== Mus musculus Rilpl1, RILP-like protein 1 ==

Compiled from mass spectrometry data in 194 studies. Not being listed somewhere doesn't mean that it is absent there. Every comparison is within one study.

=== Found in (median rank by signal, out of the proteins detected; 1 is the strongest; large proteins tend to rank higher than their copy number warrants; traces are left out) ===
* lens fiber cells  no. 370 of 2300 (1 study)
* lens  no. 530 of 3100 (2 studies, 450 to 610)
* dentate gyrus granule cell layer  no. 1300 of 3700 (1 study)
* microglia  no. 2000 of 6100 (8 studies, middle half 1800 to 2400)
* small cell lung cancer cells  no. 2000 of 5700 (1 study)
* glomerulus  no. 2200 of 6100 (3 studies, 1800 to 2700)
* cultured microglia  no. 2400 of 7000 (1 study)
* striatum  no. 2500 of 7200 (4 studies, 1900 to 3800)
* fibroblasts  no. 2600 of 7900 (1 study)
* peripheral nerve  no. 1600 of 2900 (1 study)
* heart infarct border zone  no. 1600 of 2900 (1 study)
* midbrain  no. 2100 of 5100 (1 study)
* lung fibroblasts  no. 2600 of 7100 (1 study)
* forebrain  no. 2700 of 7600 (1 study)
* quadriceps muscle  no. 2200 of 4700 (2 studies, 950 to 3400)
* heart left ventricle  no. 2300 of 5000 (3 studies, 2200 to 2800)
* podocytes  no. 2800 of 7400 (1 study)
* thoracic aorta  no. 2900 of 7900 (1 study)
* muscle-tendon junction  no. 2000 of 3400 (1 study)
* soleus muscle  no. 2400 of 4900 (4 studies, 2100 to 3400)
* diaphragm  no. 2700 of 6100 (1 study)
* tenocytes  no. 2700 of 6200 (1 study)
* somites  no. 3000 of 7500 (1 study)
* right ventricle  no. 2500 of 4900 (3 studies, 2500 to 3300)
* pancreatic epithelial cells  no. 2600 of 5400 (1 study)
* anterior presomitic mesoderm  no. 3000 of 7500 (1 study)
* spinal cord stem cell cultures  no. 3100 of 7700 (1 study)
* rectus femoris muscle  no. 1800 of 2700 (1 study)
* posterior presomitic mesoderm  no. 3100 of 7400 (1 study)
* glomeruli  no. 3600 of 9700 (1 study)
* GT1-7 cells  no. 2200 of 3700 (1 study)
* left atrium  no. 2800 of 5500 (1 study)
* hippocampus  no. 2800 of 5400 (20 studies, middle half 2600 to 3300)
* brain  no. 3100 of 6600 (19 studies, middle half 2700 to 3600)
* prefrontal cortex  no. 2800 of 5600 (4 studies, 2100 to 3200)
* right atrium  no. 2800 of 5500 (1 study)
* spermatogonia  no. 2600 of 4600 (1 study)
* cerebral cortex  no. 3200 of 6700 (8 studies, middle half 2700 to 3500)
* heart  no. 2600 of 4600 (15 studies, middle half 2100 to 3000)
* Y1 cells  no. 2300 of 3400 (1 study)
* forebrain excitatory neurons  no. 2700 of 4700 (1 study)
* sciatic nerve  no. 3200 of 6400 (5 studies, 1800 to 4200)
* liver endothelial cells  no. 2600 of 4100 (1 study)
* cerebellum  no. 3400 of 6800 (2 studies, 2300 to 4400)
* left ventricle  no. 2900 of 4900 (4 studies, 2300 to 3700)
* spinal cord neural stem cells  no. 3000 of 5400 (1 study)
* skeletal muscle  no. 2800 of 4600 (5 studies, 2000 to 5200)
* MH22a cells  no. 3300 of 6300 (1 study)
* embryonic stem cells  no. 3200 of 6000 (4 studies, 2000 to 4400)
* liver sinusoidal endothelial cells  no. 3400 of 6500 (1 study)
* gastrocnemius muscle  no. 2900 of 4700 (2 studies, 2400 to 3400)
* inhibitory forebrain neurons  no. 2600 of 3800 (1 study)
* nucleus accumbens  no. 3100 of 5400 (1 study)
* brain endothelial cells  no. 3100 of 5200 (2 studies, 1800 to 4500)
* kidney glomerulus  no. 4100 of 8800 (1 study)
* cortical GFP-negative cells  no. 3000 of 4700 (1 study)
* ovary  no. 4000 of 7900 (1 study)
* primary neurons  no. 4400 of 9200 (1 study)
* embryo head  no. 3900 of 7400 (1 study)
* lung  no. 3800 of 6800 (10 studies, middle half 3300 to 4300)
* calvarial osteoblasts  no. 3200 of 4800 (1 study)
* B16 cells  no. 3500 of 5600 (1 study)
* NIH-3T3 cells  no. 4000 of 6800 (1 study)
* thalamus  no. 4500 of 8800 (1 study)
* hypothalamus  no. 3900 of 6700 (4 studies, 3700 to 4700)
* B16-F10 cells  no. 4100 of 7400 (1 study)
* neocortex  no. 3500 of 5100 (1 study)
* embryonic fibroblasts  no. 4100 of 6900 (10 studies, middle half 3800 to 4700)
* intestine  no. 4300 of 7800 (2 studies, 4000 to 4600)
* kidney  no. 3900 of 6200 (8 studies, middle half 3300 to 4200)
* astrocytes  no. 4100 of 6800 (2 studies, 3100 to 5200)
* skin fibroblasts  no. 3700 of 5400 (1 study)
* cardiac outflow tract  no. 4000 of 6200 (1 study)
* bEnd.3 cells  no. 3800 of 5600 (1 study)
* CD8+ T cells  no. 4200 of 6700 (1 study)
* liver  no. 4400 of 7200 (4 studies, 3100 to 5600)
* retina  no. 4000 of 5800 (3 studies, 2700 to 5300)
* ML-1 cells  no. 4400 of 7000 (1 study)
* dorsal root ganglion  no. 5200 of 8800 (2 studies, 3900 to 6400)
* hippocampal neurons  no. 4700 of 7300 (2 studies, 4400 to 5000)
* hepatoma cells  no. 5300 of 8600 (1 study)
* subcutaneous adipose tissue  no. 5400 of 8700 (1 study)
* Hepa 1-6 cells  no. 5200 of 7800 (1 study)
* C2C12 cells  no. 5000 of 7200 (1 study)
* visceral adipose tissue  no. 5600 of 8700 (1 study)
* spleen  no. 5600 of 8600 (3 studies, 5200 to 6300)

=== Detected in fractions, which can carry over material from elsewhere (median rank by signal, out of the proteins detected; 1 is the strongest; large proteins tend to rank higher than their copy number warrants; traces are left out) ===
* brain endothelial cells, extracellular vesicles  no. 990 of 4900 (1 study)
* cerebral cortex, cytosol  no. 1900 of 8200 (1 study)
* hippocampus, cytosol  no. 2000 of 7800 (1 study)

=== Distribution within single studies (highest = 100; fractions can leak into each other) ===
* microglia 100, cultured microglia 89
* brain 100, kidney 44, liver 26
* fractions of neural stem cells: cytosol 100, whole 61, nucleus 27
* frontal cortex 100, hippocampus 98, septum 63, tectum 59, down to cerebellum 34

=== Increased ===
* 4 weeks vs 1 week of age — brain of C57BL/6J mice — 2.4-fold (n=9)
* SGC-0946 vs DMSO — mouse CD8 T cells activated and expanded in culture for 8 days — 2-fold (n=4)
* 72 h of epiblast-like cell induction vs untreated — mouse embryonic stem cells (E14TG2a) differentiated towards epiblast-like cells — 3.4-fold (n=4)
* heterozygous Chchd10 mutant knock-in vs wild type — heart tissue of mice — 1.4-fold (n=4)
* Rbm20 R636Q knock-in vs wild type — NP-40 soluble fraction of left ventricles of 14-17 week old mice — 1.4-fold (n=6)
* ethanol vs untreated, in wild-type cells — mouse kidney medullary (KM) cells — quantified only in WT EtOH (n=3)
* LPS (100 ng/ml, 24 h) vs untrained — macrophages differentiated in culture from mouse Hoxb8 progenitors with M-CSF — quantified only in LPS (n=4)
* poly(I:C) (10 µg/ml, 24 h) vs untrained — macrophages differentiated in culture from mouse Hoxb8 progenitors with M-CSF — quantified only in poly(I:C) (n=4)
* zygotene vs leptotene spermatocytes — sorted male germ cells from mouse testis — quantified only in Zygotene (n=3)
* Rab12 knockout vs wild type — striatal synaptosomes of adult mice — 1.5-fold (n=4)
* Rab12 knockout vs wild type — striatal tissue of adult mice — 1.6-fold (n=4)

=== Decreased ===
* LPS (10 ng/ml, 24 h) vs untreated — bone marrow-derived macrophages differentiated in vitro with M-CSF from C57BL/6J mice — 3.2-fold (n=4)
* Clpp knockout vs control, both with non-targeting siRNA — immortalized mouse embryonic fibroblasts — quantified only in control (n=3)
* Lonp1 siRNA knockdown (48 h) vs non-targeting siRNA — immortalized mouse embryonic fibroblasts — quantified only in control (n=3)
* Clpp knockout plus Lonp1 knockdown vs control — immortalized mouse embryonic fibroblasts — quantified only in control (n=3)
* 2i + LIF medium vs serum + LIF medium — 46C mouse embryonic stem cells — 2-fold (n=2)
* 72 h vs 0 h — mouse embryonic stem cell-derived gastruloids — 1.6-fold (n=3)
* 48 h vs 0 h — mouse embryonic stem cell-derived gastruloids — 1.8-fold (n=3)
* 30% caloric restriction vs ad libitum feeding, both with vehicle — kidney of adult male C57Bl6 mice — quantified only in ad libitum (n=5)
* Ndufs4 knockout vs non-targeting control — allograft tumors of mouse melanoma cells grown in C57BL/6 mice — 1.3-fold (n=4)
* 24 h 2D culture of primary hepatocytes vs whole liver — primary hepatocytes isolated from liver of adult male C57BL/6NTac mice and 2D-cultured vs liver of adult male C57BL/6NTac mice — quantified only in Liver (n=8)
* LPS vs untreated, in ROSA control knockout cells — RAW264.7-Dox-Cas9 mouse macrophage cells with Cas9 induced by doxycycline — 1.5-fold (n=3)

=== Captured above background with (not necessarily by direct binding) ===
* KLF5 antibody pull-down vs IgG control — anti-KLF5 and control IgG immunoprecipitations from mouse trophoblast stem cells — quantified only in TSC KLF5 (n=3)

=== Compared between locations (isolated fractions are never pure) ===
* cerebellum vs frontal cortex — Mus musculus — 2.6-fold lower (n=8)
* GFP-positive interneurons vs GFP-negative cells, both from sham mice — Mus musculus — 6.4-fold higher (n=6)
* GFP-positive interneurons vs GFP-negative cells, both sham — Mus musculus — 2.3-fold higher (n=6)
* dentate gyrus granule cells vs CA pyramidal cells — Mus musculus — 5.4-fold higher (n=2)
* dorsal spinal cord vs dorsal root ganglia — Mus musculus — 1.6-fold lower (n=6)
* kidney vs brain — Mus musculus — 2.3-fold lower (n=2)
* kidney vs liver, ZT4 — Mus musculus nuclear extract — 5.3-fold higher (n=3)
* kidney vs liver, ZT7 — Mus musculus nuclear extract — 5.8-fold higher (n=3)
* liver vs brain — Mus musculus — 3.9-fold lower (n=2)
* lung vs liver, ZT7 — Mus musculus nuclear extract — 9.7-fold higher (n=3)
* nucleus vs whole cell input — mouse neural stem cells — 2.2-fold lower (n=4)
* nucleus vs cytosol — mouse neural stem cells — 3.7-fold lower (n=4)
* pDC vs cDC1 — Mus musculus — quantified only in pDC (n=4)
* pDC vs cDC2 — Mus musculus — 16-fold higher (n=4)

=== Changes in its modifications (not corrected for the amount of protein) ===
* S13 phosphorylation (Q9JJC6): insulin (100 nM, 10 min) vs no insulin, in control cells — mouse 3T3-L1 adipocytes differentiated in culture — 5.2-fold higher (n=6)
* S13 phosphorylation (Q9JJC6): insulin (100 nM, 10 min) vs no insulin, in dexamethasone-treated cells — mouse 3T3-L1 adipocytes differentiated in culture — 3.3-fold higher (n=4)
* S13 phosphorylation (Q9JJC6): insulin (100 nM, 10 min) vs no insulin, in TNF-treated cells — mouse 3T3-L1 adipocytes differentiated in culture — 2.5-fold higher (n=4)
* S13 phosphorylation (Q9JJC6): insulin (100 nM, 10 min) vs no insulin, in MPQ-treated cells — mouse 3T3-L1 adipocytes differentiated in culture — 8.4-fold higher (n=4); this study has 2 more such comparisons
* S349 phosphorylation (Q9JJC6): 6 h of epiblast-like cell induction vs untreated — mouse embryonic stem cells (E14TG2a) differentiated towards epiblast-like cells — 3.9-fold higher (n=4)
* S349 phosphorylation (Q9JJC6): 72 h of epiblast-like cell induction vs untreated — mouse embryonic stem cells (E14TG2a) differentiated towards epiblast-like cells — 7.7-fold higher (n=4)
* S7 phosphorylation (Q9JJC6): insulin (100 nM, 10 min) vs no insulin, in control cells — mouse 3T3-L1 adipocytes differentiated in culture — quantified only in control insulin (n=6)
* S7 phosphorylation (Q9JJC6): chronic insulin vs untreated, both insulin-stimulated — mouse 3T3-L1 adipocytes differentiated in culture — 4.4-fold lower (n=4)
* S7 phosphorylation (Q9JJC6): HBSS starvation (1 h) vs fed DMEM, in ULK1-re-expressing cells — ULK1/ULK2 double knockout mouse embryonic fibroblasts — 1.8-fold lower (n=5)
* S7 phosphorylation (Q9JJC6): 4OHT induction of cRAF-ErT2 (2 h) vs non-induced, both with DMSO — Erk1-knockout, Erk2-null mouse embryonic stem cells expressing analogue-sensitive Erk2 Q103A and inducible cRAF-ErT2 — 2.3-fold higher (n=3)
* S7 phosphorylation (Q9JJC6): 1-NM-PP1 vs DMSO pretreatment, both with 4OHT induction — Erk1-knockout, Erk2-null mouse embryonic stem cells expressing analogue-sensitive Erk2 Q103A and inducible cRAF-ErT2 — 1.6-fold lower (n=3)
* S7 phosphorylation (Q9JJC6): pilocarpine-induced status epilepticus vs mock treatment, both 4 h after, diazepam given to both — hippocampus of adult male C57BL/6N mice — 1.3-fold higher (n=4)
* T348 phosphorylation (Q9JJC6): pilocarpine-induced status epilepticus vs mock treatment, both 4 h after, diazepam given to both — hippocampus of adult male C57BL/6N mice — 1.5-fold higher (n=4)
* T348 phosphorylation (Q9JJC6): pilocarpine-induced status epilepticus vs mock treatment, both 24 h after, diazepam given to both — hippocampus of adult male C57BL/6N mice — 1.4-fold higher (n=4)